**CD58, CD58 molecule in Chlorocebus sabaeus**

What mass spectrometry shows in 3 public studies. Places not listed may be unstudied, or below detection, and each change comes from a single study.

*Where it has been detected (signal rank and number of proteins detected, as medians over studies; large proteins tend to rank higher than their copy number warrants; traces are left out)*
- COS-7 cells: no. 3400 of 7900 (1 study)
- Vero E6 cells (Chlorocebus sabaeus with Severe acute respiratory syndrome coronavirus 2): no. 3500 of 5200 (2 studies, 2800 to 4200)
- Vero E6 cells: no. 4100 of 6100 (1 study)